Title: Homo sapiens Small ribosomal subunit protein bS18m (MRPS18C)

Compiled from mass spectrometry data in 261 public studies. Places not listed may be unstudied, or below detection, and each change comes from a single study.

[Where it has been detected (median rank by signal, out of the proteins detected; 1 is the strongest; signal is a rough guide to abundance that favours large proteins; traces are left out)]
  Merkel cell carcinoma xenograft tumor (Homo sapiens with Mus musculus): #1800 of 11000 (1 study)
  OV231 cells: #1500 of 7200 (1 study)
  OV81.2 cells: #1900 of 7200 (1 study)
  BLM cells: #2100 of 7700 (1 study)
  induced hepatocytes: #2000 of 5900 (1 study)
  iPSC-derived macrophages: #2600 of 9100 (1 study)
  jejunal enterocytes: #2100 of 6200 (1 study)
  PEO1 cells: #2100 of 6300 (1 study)
  SK-MEL-147 cells: #2400 of 8000 (1 study)
  SK-BR-3 cells: #2100 of 5600 (3 studies, 2000 to 2500)
  RC-K8 cells: #2700 of 7800 (1 study)
  JJN-3 cells: #2800 of 8400 (1 study)
  iPSC-derived dopaminergic neurons: #2900 of 8800 (1 study)
  A431 cells: #2800 of 8000 (2 studies, 2600 to 2900)
  AMO-1 cells: #2400 of 5300 (1 study)
  occipital artery: #2200 of 4200 (1 study)
  interventricular septum: #2500 of 5400 (1 study)
  SK-N-BE(2) cells: #2900 of 7600 (1 study)
  THP-1 cells: #2700 of 6100 (3 studies, 2200 to 3100)
  EA.hy926 cells: #3100 of 7900 (2 studies, 1900 to 4300)
  LPS141 cells: #3200 of 8200 (1 study)
  EBC-1 cells: #3000 of 7100 (1 study)
  NCI-H929 cells: #3300 of 8500 (1 study)
  NCI-H1975 cells: #3200 of 7900 (1 study)
  Flp-In T-REx 293 cells: #3200 of 8300 (1 study)
  urothelial cells: #3100 of 7500 (1 study)
  HEK293 Flp-In cells: #3300 of 8400 (1 study)
  urothelial cells (Homo sapiens with BK polyomavirus): #3100 of 7500 (1 study)
  OVCAR-3 cells: #3400 of 8700 (2 studies, 1800 to 5000)
  diffuse intrinsic pontine glioma cells: #2300 of 3800 (1 study)
  prostate cancer cells: #3400 of 8400 (2 studies, 2500 to 4200)
  SK-MEL-2 cells: #3000 of 6600 (1 study)
  QBI-293 cells: #3100 of 7000 (1 study)
  CuFi-5 cells: #2300 of 3700 (1 study)
  RH36 cells: #2500 of 4300 (1 study)
  MCF-7 cells: #3200 of 7200 (9 studies, middle half 2900 to 3500)
  AGS cells: #2800 of 5200 (2 studies, 2600 to 2900)
  HEK293T cells: #3100 of 6400 (17 studies, middle half 2600 to 4400)
  U2OS cells: #3400 of 7600 (5 studies, 2100 to 5600)
  SW480 cells: #3500 of 8200 (2 studies, 2200 to 4800)
  HSC-6 cells: #2200 of 3200 (1 study)
  LGG275 astrocytoma cells: #2900 of 5300 (1 study)
  BeWo b30 cells: #2300 of 3300 (1 study)
  HCT116 cells: #3200 of 6500 (10 studies, middle half 2600 to 3800)
  right atrium: #2900 of 5200 (2 studies, 2700 to 3100)
  A375 cells: #3600 of 8000 (3 studies, 2100 to 5300)
  left atrium: #2900 of 5300 (1 study)
  proximal tubular epithelial cells: #3200 of 6400 (1 study)
  NCI-H2030 cells: #3200 of 6200 (1 study)
  glioma stem cells: #3800 of 8500 (2 studies, 3200 to 4500)
  SUM159PT cells: #3100 of 5600 (3 studies, 2100 to 3400)
  left ventricle: #2900 of 5000 (3 studies, 2700 to 3000)
  Panc-1 cells: #3700 of 7800 (3 studies, 1800 to 5200)
  temporal artery: #2700 of 4200 (1 study)
  bladder cancer cell lines: #2900 of 4900 (1 study)
  pluripotent stem cells: #3200 of 5600 (1 study)
  heart left ventricle: #3500 of 6800 (2 studies, 2600 to 4300)
  HSMM-C3 cells: #2700 of 4100 (1 study)
  AC16 cells: #3400 of 6500 (2 studies, 2800 to 4100)
  MDA-MB-231-LM2 cells: #3200 of 5600 (1 study)
  renal proximal tubular epithelial cells: #3700 of 7500 (1 study)
  pericytes (Homo sapiens with Severe acute respiratory syndrome coronavirus 2): #3500 of 6500 (1 study)
  jejunal enteroids: #3600 of 6700 (1 study)
  mobilized peripheral blood CD34+ cells: #4000 of 8300 (1 study)
  K562 cells: #3600 of 7000 (9 studies, middle half 2800 to 4100)
  MDA-MB-231 cells: #3800 of 7500 (6 studies, 3000 to 4700)
  MM.1S cells: #3600 of 6900 (2 studies, 2700 to 4500)
  HepG2 cells: #3900 of 7800 (9 studies, middle half 3300 to 4000)
  heart: #2800 of 4200 (1 study)
  renal proximal tubular epithelial cells (Homo sapiens with BK polyomavirus): #3800 of 7500 (1 study)
  A549 cells (Homo sapiens with Human adenovirus C serotype 5): #3300 of 5600 (1 study)
  UM-UC-3 cells: #3200 of 5200 (1 study)
  pericytes (Homo sapiens with Human immunodeficiency virus 1 with Severe acute respiratory syndrome coronavirus 2): #3600 of 6500 (1 study)
  T-REx-293 cells: #4200 of 8900 (1 study)
  HAP1 cells: #3800 of 7300 (4 studies, 3600 to 5300)
  Flp-In 293 cells: #3900 of 7700 (1 study)
  Huh7 cells: #3900 of 7600 (7 studies, 3000 to 5800)
  HT-1080 cells: #3200 of 5000 (1 study)
  RKO cells: #3900 of 7400 (1 study)
  Jurkat cells: #3900 of 7500 (6 studies, 2700 to 5400)
  iPSC-derived cardiomyocytes: #3600 of 6200 (3 studies, 2400 to 4300)
  KM12 cells: #3700 of 6700 (1 study)
  SNU-423 cells: #3700 of 6600 (1 study)
  RPE-1 cells: #3100 of 4600 (1 study)
  iPSC-derived astrocytes: #3300 of 5200 (1 study)
  NCI-H292 cells: #3600 of 6000 (1 study)
  Ramos cells: #3100 of 4500 (1 study)
  colon cancer cells: #3600 of 6100 (1 study)
  HEK293 cells: #3900 of 7200 (21 studies, middle half 3200 to 4500)
  SK-MEL-239 cells: #3200 of 4700 (1 study)
  MV4-11 cells: #4300 of 8400 (2 studies, 2900 to 5800)
  T47D cells: #3600 of 5700 (2 studies, 3300 to 3900)
  N/TERT-1 keratinocytes: #3900 of 6900 (1 study)
  HPNE cells: #3300 of 4900 (1 study)
  induced pluripotent stem cells: #4200 of 7800 (8 studies, middle half 2700 to 4600)
  pericytes: #3900 of 6500 (1 study)
  Panc 10.05 cells: #3600 of 5500 (1 study)
  myocardium: #3700 of 6000 (1 study)
  fibroblasts: #4200 of 7600 (1 study)
  DLD-1 cells: #4700 of 9300 (2 studies, 4000 to 5300)
  Hep3B2.1-7 cells: #3900 of 6600 (1 study)
  HPAF-II cells: #3400 of 4900 (1 study)
  Capan-2 cells: #3400 of 4900 (1 study)
  MEG-01 cells: #4200 of 7300 (2 studies, 4000 to 4500)
  colorectal cancer organoids: #4000 of 6400 (1 study)
  MRC-5 cells (Homo sapiens with Simian adenovirus Y25 with Severe acute respiratory syndrome coronavirus 2): #3800 of 5900 (1 study)
  SW620 cells: #4200 of 7200 (2 studies, 3800 to 4600)
  1321N1 cells: #5200 of 11000 (1 study)
  MRC-5 cells: #3900 of 5900 (1 study)
  peripheral blood AML blasts: #3800 of 5500 (1 study)
  LNCaP cells: #4400 of 7700 (2 studies, 3800 to 5100)
  iPS cells: #4300 of 7100 (2 studies, 3000 to 5600)
  peripheral blood leukemia cells: #3800 of 5500 (1 study)
  leukemic stem/progenitor cells: #4500 of 7800 (1 study)
  HUVEC: #4500 of 7700 (2 studies, 3300 to 5700)
  HL-60 cells: #3900 of 5700 (1 study)
  endothelial colony forming cells: #4700 of 8300 (1 study)
  GSC456 glioblastoma stem cells: #4300 of 7000 (1 study)
  fibroblasts (Homo sapiens with Human betaherpesvirus 5): #4300 of 6900 (1 study)
  CD4+ T cells: #4500 of 7700 (1 study)
  HT-29 cells: #5000 of 9400 (2 studies, 4900 to 5200)
  RD cells: #4600 of 7700 (2 studies, 2600 to 6600)
  KYSE-270 cells: #4700 of 8300 (1 study)
  HMy2.C1R cells: #4600 of 7700 (1 study)
  BT-474 cells: #4100 of 6100 (3 studies, 2800 to 5200)
  lymphoma cell lines: #5000 of 9100 (1 study)
  induced neurons: #4600 of 7600 (1 study)
  SH-SY5Y cells: #5000 of 8900 (6 studies, 3800 to 6500)
  A549 cells (Homo sapiens with Simian adenovirus Y25 with Severe acute respiratory syndrome coronavirus 2): #4300 of 6400 (1 study)
  MDA-MB-468 cells: #4800 of 8200 (2 studies, 3200 to 6500)
  prostate cancer organoids: #4500 of 7100 (1 study)
  cholangiocytes: #4600 of 7500 (1 study)
  NCI-H660 cells: #5200 of 9500 (1 study)
  SW1463 cells: #5000 of 8600 (1 study)
  iPSC-derived endothelial cells: #4500 of 6700 (1 study)
  VCaP cells: #4600 of 7100 (1 study)
  LS180 cells: #5700 of 11000 (1 study)
  SK-MEL-28 cells: #5700 of 11000 (1 study)
  U-87 MG cells: #4900 of 7900 (2 studies, 4300 to 5500)
  IMR-90 cells: #5000 of 8100 (1 study)
  ovarian tumor: #5300 of 8900 (1 study)
  organotypic epidermis: #4600 of 6700 (1 study)
  Huh7 cells (Homo sapiens with MERS coronavirus): #4600 of 6900 (1 study)
  MCF10A cells: #4800 of 7400 (3 studies, 2500 to 5000)
  HaCaT cells: #5200 of 8400 (3 studies, 1600 to 5400)
  umbilical vein endothelial cells: #4600 of 6700 (1 study)
  SU.86.86 cells: #5100 of 7900 (1 study)
  GAMG cells: #4900 of 7400 (1 study)
  LS1034 cells: #5100 of 7900 (1 study)
  PC-3 cells: #5000 of 7500 (4 studies, 4800 to 5700)
  A549 cells: #5200 of 8100 (6 studies, 2300 to 6400)
  lung endothelial cells: #5400 of 8500 (1 study)
  Huh7 cells (Homo sapiens with Severe acute respiratory syndrome coronavirus 2): #5100 of 7600 (1 study)
  BT-20 cells: #5200 of 8100 (1 study)
  OCI-Ly1 cells: #5200 of 7900 (1 study)
  A2780 cells: #5100 of 7600 (2 studies, 4800 to 5400)
  MD55A3 cells: #5300 of 7700 (1 study)
  valve interstitial cells: #5200 of 7600 (1 study)
  brain endothelial cells: #5700 of 8500 (1 study)
  trophectoderm-like cells: #5800 of 8600 (1 study)
  kidney tubular epithelial cells: #6100 of 9200 (1 study)
  MIA PaCa-2 cells: #5900 of 8600 (1 study)
  kidney endothelial cells: #5900 of 8500 (1 study)

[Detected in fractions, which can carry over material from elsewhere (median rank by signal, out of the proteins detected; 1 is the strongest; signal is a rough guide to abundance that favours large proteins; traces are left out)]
  HEK293T cells, mitoribosomes: #150 of 580 (1 study)
  HEK293T cells, mitochondria: #420 of 2800 (1 study)
  K562 cells, mitochondria soluble fraction: #460 of 2200 (1 study)
  K562 cells, mitochondria: #600 of 3100 (1 study)

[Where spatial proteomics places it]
  mitochondrion: Flp-In 293 cells, MRC-5 cells, HEK293 cells, iNeurons, A549 cells

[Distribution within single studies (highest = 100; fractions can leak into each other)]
  autonomic ganglia cancer cell lines 100, haematopoietic and lymphoid cancer cell lines 79, bone cancer cell lines 60, esophagus cancer cell lines 58, down to thyroid cancer cells 29
  SK-BR-3 cells 100, LCC2 cells 68, MCF7 cells 59, HCC1569 cells 55, down to BT-549 cells 41
  HepG2 cells 100, HuH-1 cells 80, HuH-6 cells 65, PLC/PRF/5 cells 63, down to Hep3B cells 28

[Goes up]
  primary B cells isolated from human peripheral blood and cultured | EBV infection (4 days) vs uninfected | 2.2-fold (n=3)
  primary B cells isolated from human peripheral blood and cultured | EBV infection (7 days) vs uninfected | 2.3-fold (n=3)
  primary B cells isolated from human peripheral blood and cultured | EBV infection (28 days) vs uninfected | 2.6-fold (n=3)
  human HEK293T cells | cysteine-free vs cysteine-containing medium, LRRC58 siRNA | 2.1-fold (n=3)
  human HMC3 microglial cells | narciclasine (24 h) vs DMSO | 1.8-fold (n=3)
  human HMC3 microglial cells | Torin2 (24 h) vs DMSO | 2-fold (n=3)
  human IMR90 lung fibroblasts | replicative senescent vs proliferative cells | 1.5-fold (n=4)
  H9 human embryonic stem cells differentiating into induced neurons by NGN2 induction | day 8 vs day 0 of neuronal differentiation | 1.5-fold (n=2)
  H9 human embryonic stem cells differentiating into induced neurons by NGN2 induction | day 10 vs day 0 of neuronal differentiation | 1.4-fold (n=2)
  human iPSC-derived cardiomyocytes | day 60 vs day 5 of maturation, wild type | 11-fold (n=3)
  human iPSC-derived cardiomyocytes | day 60 vs day 5 of maturation, cTnC D65A mutant | 6.9-fold (n=3)
  human Ff-I01 iPSCs differentiated into hepatocyte-like cells in 2D culture | day 7 of differentiation vs day 0 iPSCs | 1.4-fold (n=3)
  human Ff-I01 iPSCs differentiated into hepatocyte-like cells in 2D culture | day 11 of differentiation vs day 0 iPSCs | 1.5-fold (n=3)
  human Ff-I01 iPSCs differentiated into hepatocyte-like cells in 2D culture | day 13 of differentiation vs day 0 iPSCs | 2-fold (n=3)
  human Ff-I01 iPSCs differentiated into hepatocyte-like cells in 2D culture | day 17 of differentiation vs day 0 iPSCs | 3.4-fold (n=2)
  human Ff-I01 iPSCs differentiated into hepatocyte-like cells in 2D culture | day 21 of differentiation vs day 0 iPSCs | 2.2-fold (n=3)
  lung tissue of non-small cell lung cancer patients | lung tumor vs normal tumor-adjacent tissue | 1.6-fold (n=25)
  human OE33 oesophageal adenocarcinoma cells | radioresistant OE33R vs parental radiosensitive OE33P | 2.1-fold (n=4)
  human PaTu-8902 pancreatic cancer cells | 500 nM brequinar (7 days) vs DMSO | 1.5-fold (n=3)
  human RPE1 cells arrested in G1 with palbociclib | enlarged cells vs contact-inhibited cells, both in palbociclib for 6 days | 1.6-fold (n=3)
  human SH-SY5Y neuroblastoma cells | differentiation for 10 days vs undifferentiated, wild type | 1.7-fold (n=3)
  vastus lateralis skeletal muscle of adult men | long-term endurance training vs untrained, in men | 1.5-fold (n=9)

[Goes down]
  human A375 melanoma cells | A922500 (DGAT1 inhibitor, 72 h) vs untreated | 1.5-fold (n=3)
  differentiated polarized monolayers of human ARPE-19 cells | LPS (24 h) vs untreated | 2.8-fold (n=3)
  human ASC/TERT1 adipose-derived mesenchymal stem cells carrying an empty vector | osteogenic induction for 14 days vs growth medium (day 0), mock control cells | 2.8-fold (n=3)
  cultured human cancer cells | IMT1 (48 h) vs untreated | 4-fold (n=5)
  cultured human cancer cells | IMT1 (96 h) vs untreated | 6-fold (n=5)
  human colon cancer epithelial cells in culture | PCM554 vs control | 1.9-fold (n=3)
  human cultured cells | cysteine vs untreated | 1.7-fold (n=3)
  FACS-sorted erythroid cells from in vitro differentiation of human CD34+ hematopoietic stem and progenitor cells | orthochromatic stage vs polychromatophilic stage | 1.7-fold (n=4)
  patient-derived GNS166 glioma stem cells cultured as adherent neural stem cell cultures | 5 µM FRB44 vs untreated | 1.8-fold (n=4)
  mitochondria isolated from human HEK293 cells | GTPBP8 knockout vs wild type | 2.2-fold (n=3)
  human HEK293 cells | COX6B1 knockout vs wild type | 2.3-fold (n=3)
  human HEK293 cells | ATP5F1B knockout vs wild type | 2.1-fold (n=3)
  human HEK293T cells | chronic heat stress 39 °C for 4 days vs 37 °C, Hsp90α knockout | 1.8-fold (n=3)
  human HEK293T cells | chronic heat stress 39 °C for 4 days vs 37 °C, Hsp90β knockout | 1.6-fold (n=3)
  human HEK293T cells | FOXRED1 knockout vs wild type | 2.3-fold (n=3)
  human HEK293T cells | 10-fold excess cysteine vs complete medium (24 h) | 1.5-fold (n=4)
  human HEK293T cells | MG132 vs DMSO in complete medium | 2.5-fold (n=4)
  human HEK293T cells | MLN4924 vs DMSO in complete medium | 1.7-fold (n=4)
  human HEK293T cells | MG132 vs DMSO in cysteine-free medium | 2.2-fold (n=4)
  proliferative early-passage human IMR90 lung fibroblasts | hydrogen peroxide (2 h, lysed 24 h later) vs untreated | quantified only in untreated (n=3)
  human iPSC-derived (KOLF2.1J) neurons differentiated for 21 days | HSV-1 (MOI 1, 5 days) vs mock infection | quantified only in mock 5 d (n=3)
  human jejunal enteroids derived from adult stem cells | apical-out suspension culture vs Matrigel culture, both in differentiation medium for 6 days | quantified only in Matrigel enteroids (n=4)
  human MCF10A cells | TGF-β1 (10 days) vs untreated | 1.3-fold (n=2)
  human OCI-Ly18 diffuse large B cell lymphoma cells | EZH2 inhibitor vs DMSO | 1.8-fold (n=4)
  human PC-3 prostate cancer cells | β-boswellic acid (50 µM, 48 h) vs untreated | 1.9-fold (n=3)
  human RD embryonal rhabdomyosarcoma cells | STAU1 knockdown vs control | 1.6-fold (n=3)
  in vitro differentiated human SGBS adipocytes | 10 µM TBBPA vs DMSO (8 days) | 2-fold (n=4)
  human SH-SY5Y neuroblastoma cells | differentiated vs undifferentiated, wild type | 1.6-fold (n=3)
  patient-derived SU-DIPGXIII diffuse midline glioma cells | FB23-2 (8 µM, 24 h) vs DMSO | quantified only in DMSO control (n=3)
  human UM-Chor1 chordoma cells expressing Cas9 | TBXT-inhibiting DARPin D4 vs control DARPin E3_5, both with non-targeting sgRNA | 1.9-fold (n=3)

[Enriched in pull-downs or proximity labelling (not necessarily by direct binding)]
  streptavidin pull-downs from human cells expressing miniTurbo-OPTN-GFP | biotin labeling vs no biotin, both after bafilomycin A1 pretreatment | 5.3-fold (n=4)
  pull-downs with recombinant AMP-Rlig1 from lysates of human HEK293 Rlig1-knockout cells vs pull-downs with beads alone from lysates of human HEK293 Rlig1-knockout cells | AMP-Rlig1 pull-down vs bead control, unstressed cells | 7.1-fold (n=3)
  pull-downs with recombinant K57A-Rlig1 from lysates of human HEK293 Rlig1-knockout cells vs pull-downs with beads alone from lysates of human HEK293 Rlig1-knockout cells | K57A-Rlig1 pull-down vs bead control, unstressed cells | 5.4-fold (n=3)
  pull-downs with recombinant AMP-Rlig1 from lysates of human HEK293 Rlig1-knockout cells vs pull-downs with beads alone from lysates of human HEK293 Rlig1-knockout cells | AMP-Rlig1 pull-down vs bead control, menadione-treated cells | 4.4-fold (n=3)
  Strep-Tactin pull-downs from human HEK293T cell lysate | H1.2 pull-down vs empty beads | 30-fold (n=3)
  anti-FLAG pull-downs from human HEK293T cells | FLAG-USP19 pull-down vs FLAG-MXRA8 pull-down | 2.7-fold (n=4)
  anti-HA pull-downs from human Huh7.5 hepatoma cells | HA-tagged IGF2BP2 pull-down vs empty-vector control pull-down, mock-infected | quantified only in IGF2BP2 mock (n=5)
  anti-HA pull-downs from human Huh7.5 hepatoma cells | HA-tagged IGF2BP2 pull-down vs empty-vector control pull-down, Zika virus-infected | quantified only in IGF2BP2 ZIKV (n=5)
  anti-HA pull-downs of the chromatin fraction from human U2OS SPT6-AID cells | HA-RPB3 pull-down vs untagged control pull-down | 3-fold (n=3)

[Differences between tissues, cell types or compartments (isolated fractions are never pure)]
  Homo sapiens | HepG2 cells vs PH5CH hepatocytes | 3-fold higher (n=3)
  human neural stem cells | nucleus vs whole cell input | 1.7-fold lower (n=4)
  human neural stem cells | nucleus vs cytosol | 1.8-fold lower (n=4)